## Inpp5f – Inositol polyphosphate-5-phosphatase F in Rattus norvegicus

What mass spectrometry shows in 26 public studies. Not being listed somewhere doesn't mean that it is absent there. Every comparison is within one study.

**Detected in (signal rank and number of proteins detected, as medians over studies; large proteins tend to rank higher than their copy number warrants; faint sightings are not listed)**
spinal cord [rank 950 of 6700 (2 studies, 910 to 990)]
oligodendrocyte precursor cells [rank 970 of 3400 (1 study)]
neurointermediate lobe of pituitary [rank 2100 of 7400 (2 studies, 1800 to 2400)]
INS-1E cells [rank 3000 of 10000 (1 study)]
frontal cortex [rank 2200 of 5800 (2 studies, 2200 to 2300)]
bone marrow mesenchymal stromal cells [rank 2500 of 7300 (1 study)]
submandibular gland [rank 2300 of 4700 (1 study)]
cerebellar white matter [rank 2400 of 4900 (1 study)]
cerebellum molecular layer [rank 2500 of 5100 (1 study)]
medial amygdala [rank 2400 of 4500 (1 study)]
hippocampus [rank 3000 of 6800 (4 studies, 2600 to 4200)]
nucleus accumbens [rank 2700 of 4600 (1 study)]
heart primordium [rank 3500 of 7200 (1 study)]
kidney [rank 3900 of 7300 (3 studies, 3000 to 4300)]
kidney tubules [rank 3600 of 5900 (1 study)]
glomerulus [rank 3700 of 6200 (1 study)]
primitive heart tube [rank 4000 of 7100 (1 study)]
INS-1 cells [rank 3500 of 5000 (1 study)]
NR8383 cells [rank 4000 of 6000 (1 study)]

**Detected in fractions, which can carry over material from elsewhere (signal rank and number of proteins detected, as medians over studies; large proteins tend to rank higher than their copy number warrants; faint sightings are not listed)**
INS-1E cells, cytoplasm [rank 1300 of 6800 (1 study)]

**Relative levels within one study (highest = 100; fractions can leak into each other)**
fractions of INS-1E cells: cytoplasm 100, whole 29, nucleus 5, membranes 3

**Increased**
Tbx18 transduction vs GFP transduction, in neonatal rat ventricular myocytes in culture: 1.4x (n=5)

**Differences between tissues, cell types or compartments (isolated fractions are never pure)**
cytoplasm vs total lysate, in Rattus norvegicus INS-1E cells: 2.6x higher (n=3)
membrane fraction vs total lysate, in Rattus norvegicus INS-1E cells: 9.4x lower (n=3)
nucleus vs total lysate, in Rattus norvegicus INS-1E cells: 6.3x lower (n=3)

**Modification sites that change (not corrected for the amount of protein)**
S1067 phosphorylation (D3ZKG7): cyclosporine A (3 days) vs saline vehicle, in kidney of Wistar rats: 7.9x higher (n=4)
S1067 phosphorylation (D3ZKG7): cyclosporine A (3 weeks) vs saline vehicle, in kidney of Wistar rats: 5.2x higher (n=4)
S909 phosphorylation (D3ZKG7): aripiprazole vs untreated, in differentiated rat L6 myotubes: 2.8x higher (n=4)
S909 phosphorylation (D3ZKG7): hyperosmotic stress vs untreated, in differentiated rat L6 myotubes: 4.8x lower (n=3)
S910 phosphorylation (D3ZKG7): hyperosmotic stress vs untreated, in differentiated rat L6 myotubes: 2.4x higher (n=3)